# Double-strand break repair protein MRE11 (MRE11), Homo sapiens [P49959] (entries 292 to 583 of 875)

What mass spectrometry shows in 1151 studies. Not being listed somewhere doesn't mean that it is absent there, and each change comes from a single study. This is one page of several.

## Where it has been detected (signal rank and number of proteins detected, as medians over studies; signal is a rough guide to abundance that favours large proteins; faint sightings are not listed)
- H4 neuroglioma cells	rank 1300 of 3500 (1 study)
- MDA-MB-468 cells	rank 1700 of 6200 (4 studies, 820 to 2300)
- coronary artery smooth muscle cells	rank 1300 of 3600 (2 studies, 770 to 1800)
- iPSC-derived neural cells	rank 2000 of 8300 (1 study)
- breast tumor	rank 1400 of 4100 (7 studies, 1200 to 2200)
- ovarian tumor	rank 1900 of 7300 (3 studies, 1400 to 2200)
- breast	rank 1800 of 6600 (2 studies, 980 to 2500)
- pelvis	rank 1600 of 5400 (1 study)
- pericytes (Homo sapiens with Human immunodeficiency virus 1 with Severe acute respiratory syndrome coronavirus 2)	rank 1800 of 6500 (1 study)
- iPSC-derived cardiomyocytes	rank 1700 of 6200 (5 studies, 910 to 2200)
- H292 cells	rank 890 of 1700 (1 study)
- MO3.13 cells	rank 970 of 2000 (3 studies, 830 to 1700)
- SW1463 cells	rank 2000 of 8600 (1 study)
- pelvis bone marrow	rank 1600 of 5500 (1 study)
- PL45 cells	rank 1100 of 2500 (1 study)
- MOLM-13 cells	rank 1500 of 4800 (4 studies, 990 to 2000)
- NCH82 cells	rank 1100 of 2600 (1 study)
- HT-29 cells	rank 1900 of 7100 (6 studies, 580 to 2300)
- PANC-1 and stellate cell co-culture	rank 1000 of 2200 (1 study)
- VL-17A cells	rank 1700 of 6100 (1 study)
- A2780 cells	rank 1900 of 7300 (3 studies, 920 to 1900)
- kidney tubulointerstitium	rank 1800 of 6800 (1 study)
- pancreatic tumor	rank 2000 of 8200 (2 studies, 1800 to 2200)
- prostate cancer organoids	rank 1900 of 7100 (1 study)
- cortical organoids	rank 1500 of 4800 (3 studies, 1500 to 3000)
- BEAS-2B cells	rank 1600 of 5100 (2 studies, 1500 to 1700)
- pancreas	rank 1800 of 6200 (3 studies, 1200 to 2100)
- neural stem cell spheroids	rank 1100 of 2600 (1 study)
- activated CD4+ T cells	rank 1300 of 3400 (1 study)
- Huh1 cells	rank 1700 of 5900 (2 studies, 1600 to 1800)
- HCC1937 cells	rank 1400 of 4100 (1 study)
- foreskin fibroblasts	rank 1600 of 5100 (2 studies, 1200 to 2000)
- umbilical cord blood	rank 1000 of 2200 (1 study)
- UPMM2 cells	rank 1200 of 3000 (1 study)
- A549 cells (Homo sapiens with Severe acute respiratory syndrome coronavirus 2)	rank 1400 of 4100 (4 studies, 1400 to 1900)
- NCI-H838 cells	rank 1300 of 3100 (1 study)
- neural stem cells	rank 2100 of 8400 (2 studies, 1700 to 2400)
- astrocytes (Homo sapiens with Human immunodeficiency virus 1 with Severe acute respiratory syndrome coronavirus 2)	rank 1700 of 5600 (1 study)
- UPMM3 cells	rank 1300 of 3200 (1 study)
- mesenchymal stem cells	rank 1600 of 4800 (4 studies, 980 to 1800)
- chronic lymphocytic leukemia cells	rank 1400 of 3800 (3 studies, 910 to 1900)
- H460 cells	rank 1600 of 4800 (2 studies, 1200 to 1900)
- OKF6/TERT1 cells	rank 1500 of 4100 (1 study)
- glioblastoma cells	rank 1700 of 5400 (4 studies, 840 to 2300)
- CD8+ CAR-T cells	rank 1800 of 6400 (1 study)
- MCF-7 cells	rank 1700 of 5400 (25 studies, middle half 1500 to 2000)
- kidney cortex	rank 1400 of 3600 (2 studies, 570 to 2200)
- A549 cells (Homo sapiens with Influenza B virus)	rank 1700 of 5300 (1 study)
- gingival fibroblasts (Homo sapiens with Human alphaherpesvirus 1)	rank 1700 of 5200 (1 study)
- pericytes	rank 1900 of 6500 (1 study)
- A375 cells	rank 1800 of 6000 (13 studies, middle half 1600 to 1900)
- Ishikawa cells	rank 1900 of 6800 (1 study)
- NCI-H1975 cells	rank 1700 of 5500 (2 studies, 1400 to 2100)
- MNT-1 cells	rank 1800 of 5800 (2 studies, 1400 to 2100)
- conventional CD4+ T cells	rank 1300 of 3000 (1 study)
- lung	rank 2000 of 7300 (4 studies, 1300 to 3100)
- SW620 cells	rank 1900 of 6700 (4 studies, 1200 to 2100)
- double-positive cells	rank 1800 of 5800 (1 study)
- SGBS preadipocytes	rank 1200 of 2600 (1 study)
- regulatory T cells	rank 1300 of 3100 (1 study)
- KURAMOCHI cells	rank 1700 of 5100 (1 study)
- hTERT RPE-1 cells	rank 2000 of 7100 (3 studies, 1400 to 2600)
- OCI-AML2 cells	rank 1700 of 5200 (2 studies, 1000 to 2400)
- CD4+CCR6+ T cells	rank 1700 of 5000 (1 study)
- Calu-3 cells	rank 2000 of 7400 (2 studies, 1500 to 2600)
- placenta barrier model	rank 2000 of 7000 (1 study)
- BLM cells	rank 2100 of 7700 (1 study)
- lymphoma cell lines	rank 2200 of 9100 (1 study)
- Jurkat cells	rank 1900 of 6300 (16 studies, middle half 1700 to 2400)
- cancer-associated fibroblasts	rank 1900 of 6700 (2 studies, 1900 to 2000)
- HPNE cells	rank 1700 of 4900 (1 study)
- CD3+ T cells	rank 1300 of 3100 (1 study)
- THP-1 cells	rank 1600 of 4800 (17 studies, middle half 1400 to 2000)
- HUVEC	rank 1900 of 6500 (5 studies, 1800 to 3100)
- iPSC-derived astrocytes (Homo sapiens with JC polyomavirus)	rank 2100 of 7600 (1 study)
- astrocytes (Homo sapiens with Severe acute respiratory syndrome coronavirus 2)	rank 1800 of 5600 (1 study)
- pancreatic stroma	rank 1700 of 5300 (1 study)
- HMC3 cells	rank 2200 of 8100 (2 studies, 2100 to 2200)
- PeTa cells	rank 1500 of 3700 (1 study)
- MelJuSo cells	rank 1700 of 5000 (2 studies, 1400 to 2000)
- GP2d cells	rank 1900 of 6200 (1 study)
- U251 cells	rank 1800 of 5400 (3 studies, 1500 to 2300)
- dermal fibroblasts	rank 1800 of 5700 (9 studies, middle half 1600 to 2300)
- kidney tubular epithelial cells	rank 2300 of 9200 (1 study)
- OECM-1 cells	rank 2000 of 6700 (1 study)
- H441 cells	rank 2100 of 7600 (3 studies, 1900 to 2400)
- stem cell-derived cardiomyocyte aggregates	rank 1500 of 4000 (1 study)
- RT-112 cells	rank 1200 of 2600 (2 studies, 1000 to 1400)
- valve interstitial cells	rank 2100 of 7600 (1 study)
- fibroblasts	rank 2000 of 6800 (5 studies, 900 to 2200)
- MFM223 and MDA-MB-231 cells	rank 2000 of 6900 (1 study)
- U937 cells	rank 1800 of 5400 (6 studies, 800 to 2500)
- endometrium	rank 1500 of 4000 (1 study)
- exocrine pancreas parenchyma	rank 1900 of 5900 (1 study)
- enteroids	rank 1900 of 6300 (1 study)
- H1792 cells	rank 1300 of 2900 (1 study)
- WM239A cells	rank 2100 of 7200 (1 study)
- WPMY-1 cells	rank 1400 of 3100 (1 study)
- hTERT-BJ-5ta fibroblasts	rank 1200 of 2300 (1 study)
- SK-HEP-1 cells	rank 1500 of 3600 (1 study)
- dermal lymphatic endothelial cells	rank 1700 of 4600 (1 study)
- N/TERT keratinocytes	rank 1700 of 4700 (1 study)
- mature monocyte-derived dendritic cells (Homo sapiens with human herpesvirus 2)	rank 1500 of 3800 (1 study)
- MDA-MB-435 cells	rank 1100 of 2000 (1 study)
- OE33 cells	rank 1700 of 4600 (2 studies)
- cerebral organoids	rank 1800 of 5400 (9 studies, middle half 1500 to 2400)
- induced neurons	rank 2000 of 6700 (4 studies, 720 to 2600)
- soleus muscle	rank 1900 of 5800 (1 study)
- AC16 cells (Homo sapiens with Severe acute respiratory syndrome coronavirus 2)	rank 1700 of 4400 (1 study)
- RERF-LC-KJ cells	rank 1400 of 3300 (1 study)
- astrocytes	rank 1600 of 4000 (2 studies, 1400 to 1800)
- BJ-5ta cells	rank 2000 of 6400 (1 study)
- MRC-5 cells	rank 1700 of 4700 (2 studies, 1500 to 2000)
- coronary artery endothelial cells	rank 1600 of 3900 (4 studies, 1400 to 3000)
- SW1990 cells	rank 2100 of 7000 (1 study)
- ERα-CALUX cells	rank 1700 of 4700 (1 study)
- SU-DIPGXIII cells	rank 1300 of 2600 (1 study)
- prostate	rank 1700 of 4700 (2 studies, 1700 to 1800)
- trophectoderm-like cells	rank 2400 of 8600 (1 study)
- neurons	rank 1900 of 5800 (1 study)
- T cells	rank 1600 of 4000 (5 studies, 1200 to 2000)
- SUIT-2 cells	rank 1200 of 2300 (2 studies, 1100 to 1300)
- RPTEC/TERT1 cells	rank 1500 of 3300 (2 studies, 1400 to 1500)
- 1411H cells	rank 1200 of 2100 (1 study)
- A673 cells	rank 2000 of 5900 (2 studies, 1700 to 2200)
- PC-3 and PC-3M cells	rank 1300 of 2600 (1 study)
- pancreatic islets	rank 1800 of 4700 (3 studies, 890 to 2100)
- SK-OV-3 cells	rank 1700 of 4400 (4 studies, 1500 to 1900)
- KM12 cells	rank 1900 of 5500 (2 studies, 1600 to 2200)
- SiHa cells	rank 980 of 1400 (1 study)
- pancreatic cancer cell lines	rank 1500 of 3500 (1 study)
- RCC4 cells	rank 2100 of 6300 (1 study)
- HEL cells	rank 1900 of 5500 (1 study)
- Hs 766T cells	rank 1300 of 2400 (2 studies, 1100 to 1400)
- HPAF-II cells	rank 1400 of 2700 (3 studies, 1300 to 1600)
- endothelial cells	rank 1700 of 4300 (1 study)
- BT40 cells	rank 1800 of 4600 (1 study)
- hepatocyte spheroids	rank 1400 of 3100 (1 study)
- HepG2 cells	rank 2000 of 6000 (20 studies, middle half 1500 to 2300)
- Capan-2 cells	rank 1300 of 2400 (3 studies, 1100 to 1300)
- HFF-1 cells (Homo sapiens with Human betaherpesvirus 5)	rank 1900 of 5100 (1 study)
- liver metastasis	rank 2200 of 7000 (1 study)
- Huh7 cells	rank 2300 of 7400 (9 studies, middle half 1900 to 2600)
- A431/CCKBR cells	rank 1600 of 3500 (1 study)
- skeletal muscle fibers	rank 1400 of 2800 (2 studies, 1300 to 1500)
- CuFi-5 cells	rank 1600 of 3700 (1 study)
- iPSC-derived astrocytes	rank 2200 of 6800 (4 studies, 1600 to 3900)
- bone marrow mesenchymal progenitor cells	rank 1600 of 3500 (1 study)
- C1R cells	rank 1300 of 2200 (1 study)
- epithelial cells	rank 1400 of 2900 (1 study)
- prostate cancer cells	rank 2500 of 8400 (2 studies, 1100 to 3800)
- synovial fibroblasts	rank 2100 of 6000 (1 study)
- HK-2 cells (Homo sapiens with Severe acute respiratory syndrome coronavirus 2)	rank 1800 of 4300 (1 study)
- BeWo b30 cells	rank 1700 of 4000 (1 study)
- adrenal gland	rank 2200 of 6900 (2 studies, 2200 to 2300)
- honeycomb cyst airway	rank 1600 of 3500 (1 study)
- differentiated neural progenitor cells	rank 2100 of 5900 (1 study)
- UPMD2 cells	rank 1500 of 3200 (1 study)
- diffuse intrinsic pontine glioma cells	rank 1400 of 2600 (1 study)
- SKOV3-IP1 cells	rank 2200 of 6300 (1 study)
- oral squamous cell carcinoma	rank 1800 of 4600 (1 study)
- bone marrow reticulocytes	rank 1100 of 1700 (1 study)
- SK-N-BE(2)-C cells	rank 1900 of 4700 (1 study)
- U-87 MG cells	rank 2400 of 7400 (3 studies, 1500 to 2700)
- monocytes	rank 1600 of 3400 (2 studies, 1500 to 1600)
- THP-1 cells (Homo sapiens with Semliki Forest virus)	rank 1900 of 4900 (1 study)
- OE19 cells	rank 1600 of 3200 (1 study)
- PC-3 cells	rank 2200 of 6400 (9 studies, middle half 1800 to 2500)
- CaOV3 cells	rank 2000 of 5000 (1 study)
- LX-2 cells	rank 2400 of 7300 (2 studies, 2300 to 2500)
- A431 cells	rank 2500 of 7900 (3 studies, 1400 to 2600)
- esophagus	rank 2100 of 5800 (3 studies, 750 to 2500)
- H4 cells	rank 2000 of 5100 (1 study)
- granulosa cells	rank 2000 of 5200 (2 studies, 1800 to 2200)
- LS180 cells	rank 2900 of 11000 (1 study)
- RPE1 cells	rank 1900 of 4600 (3 studies, 1400 to 1900)
- kidney organoids	rank 1700 of 3800 (2 studies, 1600 to 1900)
- BJ fibroblasts	rank 1400 of 2500 (1 study)
- thyroid gland	rank 1800 of 4100 (2 studies, 1500 to 2100)
- cartilage chondrocytes	rank 1600 of 3100 (1 study)
- liver sinusoidal endothelial cells	rank 2300 of 6800 (1 study)
- midbrain organoids	rank 2200 of 6300 (1 study)
- iPSC-derived myoblasts	rank 2100 of 5700 (1 study)
- OCI cells	rank 1500 of 2900 (1 study)
- HCT-15 cells	rank 2100 of 5400 (1 study)
- myotubes	rank 2000 of 4800 (1 study)
- trophoblast stem cells	rank 2100 of 5200 (2 studies, 1300 to 2800)
- left ventricle	rank 2300 of 6200 (3 studies, 1800 to 3200)
- lymph node	rank 1300 of 2000 (1 study)
- HSMM-C3 cells	rank 1800 of 4100 (1 study)
- articular chondrocytes	rank 2400 of 7200 (1 study)
- RD cells	rank 2500 of 7700 (2 studies, 2400 to 2600)
- A375R cells	rank 2200 of 5600 (1 study)
- THP-1 macrophages	rank 2000 of 4900 (7 studies, 1000 to 3000)
- lung tumor	rank 2000 of 4700 (5 studies, 590 to 4100)
- urothelial tumor cells	rank 1800 of 3700 (1 study)
- craniopharyngioma	rank 1700 of 3600 (1 study)
- tonsil	rank 2000 of 5000 (1 study)
- skin fibroblasts	rank 1900 of 4100 (9 studies, middle half 1400 to 2100)
- H1688 cells	rank 1400 of 2200 (1 study)
- H1975 cells	rank 1600 of 3000 (1 study)
- ChiPS4 cells	rank 1800 of 3900 (1 study)
- monocytes (Homo sapiens with Zika virus)	rank 1600 of 2800 (1 study)
- SNU-387 cells	rank 2300 of 6300 (2 studies, 2300 to 2400)
- Huh7 xenograft tumor (Homo sapiens with Mus musculus)	rank 1900 of 4400 (1 study)
- meninges	rank 1600 of 3100 (1 study)
- HT-1080 cells	rank 2000 of 4600 (4 studies, 1400 to 3000)
- anterior lens capsule	rank 2200 of 5500 (1 study)
- HPAC cells	rank 1900 of 4300 (2 studies, 1400 to 2400)
- organotypic epidermis	rank 2400 of 6700 (1 study)
- Patu-T cells	rank 1600 of 2800 (1 study)
- iPSC-derived endothelial cells	rank 2400 of 6700 (1 study)
- HFF-1 cells	rank 2000 of 4700 (4 studies, 1700 to 2200)
- colorectal tumor	rank 2100 of 5100 (4 studies, 1700 to 3000)
- MKN cells	rank 1400 of 2200 (1 study)
- interventricular septum	rank 2200 of 5400 (1 study)
- intermediate monocytes	rank 1900 of 4100 (1 study)
- nasal epithelium ALI culture	rank 2000 of 4300 (1 study)
- aortic endothelial cells	rank 2300 of 6100 (2 studies, 1800 to 2900)
- liver spheroids	rank 2300 of 5900 (1 study)
- H226 cells	rank 1700 of 3100 (1 study)
- blood neutrophils	rank 1900 of 4000 (8 studies, middle half 1800 to 2000)
- RH36 cells	rank 2000 of 4300 (1 study)
- HSC-6 cells	rank 1700 of 3200 (1 study)
- nasal epithelium ALI culture (Homo sapiens with Severe acute respiratory syndrome coronavirus 2)	rank 2000 of 4300 (1 study)
- keratinocytes	rank 2000 of 4200 (5 studies, 1500 to 2700)
- HBEC3-KT cells	rank 2100 of 4600 (1 study)
- DLD-1 cells	rank 2100 of 4600 (7 studies, 1000 to 2300)
- A549 cells (Homo sapiens with Human adenovirus C serotype 5)	rank 2300 of 5600 (1 study)
- breast cell lines	rank 1500 of 2300 (1 study)
- kidney endothelial cells	rank 2800 of 8500 (1 study)
- HD-MB03 cells	rank 2000 of 4300 (2 studies, 1900 to 2100)
- cortical plate	rank 1600 of 2600 (1 study)
- pancreatic tumor epithelium	rank 1700 of 3200 (1 study)
- cardiac organoids	rank 2200 of 5200 (2 studies, 1800 to 2700)
- DU145 cells	rank 2400 of 6200 (2 studies, 2200 to 2600)
- iPSC-derived dopaminergic neurons	rank 2900 of 8800 (1 study)
- differentiated neurons	rank 1800 of 3200 (1 study)
- A549-ACE2 cells (Homo sapiens with Severe acute respiratory syndrome-related coronavirus)	rank 2300 of 5700 (1 study)
- Caki-1 cells	rank 1500 of 2200 (1 study)
- cultured adipocytes	rank 2400 of 6000 (1 study)
- MDA-MB-415 cells	rank 2000 of 4000 (1 study)
- brain endothelial cells	rank 2900 of 8500 (1 study)
- LOUCY cells	rank 1900 of 3600 (1 study)
- NCI-H2030 cells	rank 2300 of 5600 (2 studies, 1800 to 2900)
- liver	rank 2200 of 5100 (11 studies, middle half 1900 to 2800)
- skin organoid epidermis	rank 2600 of 7100 (1 study)
- blood	rank 1800 of 3400 (1 study)
- NIH:OVCAR-3 cells	rank 2200 of 4900 (1 study)
- 92-1 cells	rank 1700 of 2900 (1 study)
- low-density neutrophils	rank 1800 of 3200 (1 study)
- ES-2 cells	rank 2200 of 4800 (1 study)
- pluripotent stem cells	rank 2400 of 5600 (1 study)
- SiHa cells (Homo sapiens with Human papillomavirus type 16)	rank 2000 of 3900 (1 study)
- limbal epithelial stem cells	rank 2000 of 4100 (1 study)
- cardiac endothelial cells	rank 2900 of 8400 (1 study)
- epidermal keratinocytes	rank 1900 of 3400 (2 studies)
- HFF-1 cells (Homo sapiens with Monkeypox virus)	rank 1800 of 3000 (1 study)
- C3A cells	rank 1900 of 3400 (1 study)
- lung endothelial cells	rank 3000 of 8500 (1 study)
- lung adenocarcinoma cells	rank 2700 of 7100 (2 studies, 2600 to 2800)
- JHOC-5 cells	rank 2700 of 6900 (2 studies, 2600 to 2700)
- OMM2.3 cells	rank 1800 of 3300 (1 study)
- neuroepithelial stem cells	rank 1800 of 3200 (1 study)
- cardiac fibroblasts	rank 2000 of 3900 (1 study)
- meibomian gland carcinoma cells	rank 2000 of 3800 (1 study)
- iPSC-derived cardiomyocyte differentiation culture	rank 2100 of 4400 (1 study)
- MUTZ-3 cells	rank 2100 of 4200 (1 study)
- adipose tissue mast cells	rank 1800 of 3000 (1 study)
- dental pulp stem cells	rank 2100 of 4400 (1 study)
- P12-ICHIKAWA cells	rank 1900 of 3300 (1 study)
- AC16 cells	rank 2600 of 6500 (2 studies, 2200 to 2900)
- bone marrow mesenchymal stromal cells	rank 2200 of 4800 (2 studies, 2100 to 2400)
- monocyte-derived mature dendritic cells (Homo sapiens with Human alphaherpesvirus 2)	rank 2000 of 3900 (1 study)
- brain microvascular endothelial cells	rank 2300 of 4900 (5 studies, 2000 to 2400)
- SeAx cells	rank 1900 of 3500 (1 study)
- colon	rank 2200 of 4400 (6 studies, 1500 to 3000)
- Tig120 fibroblasts	rank 1900 of 3500 (1 study)
- CFPAC-1 cells	rank 1600 of 2300 (1 study)
- triple-negative breast cancer cells	rank 1600 of 2300 (1 study)
- KARPAS-45 cells	rank 1900 of 3400 (1 study)
- ECRF24 cells	rank 1900 of 3300 (1 study)
- umbilical vein endothelial cells	rank 2500 of 5600 (4 studies, 1500 to 2800)
- KGN cells	rank 2100 of 4100 (3 studies, 1300 to 2900)
- ovarian clear cell carcinoma cells	rank 2600 of 6100 (1 study)
- CD8+ T cells	rank 1700 of 2800 (2 studies, 1500 to 2000)
- brain	rank 2500 of 5700 (2 studies, 2100 to 2900)
- CD4+ CAR-T cells	rank 2400 of 5100 (1 study)
- prostate tumor orthograft (Homo sapiens with Mus musculus)	rank 1800 of 3000 (1 study)
- NCI-H1650 cells	rank 1900 of 3300 (1 study)
- ALL-SIL cells	rank 1900 of 3300 (1 study)
- iPSC-derived macrophages	rank 2800 of 7200 (2 studies, 2400 to 3300)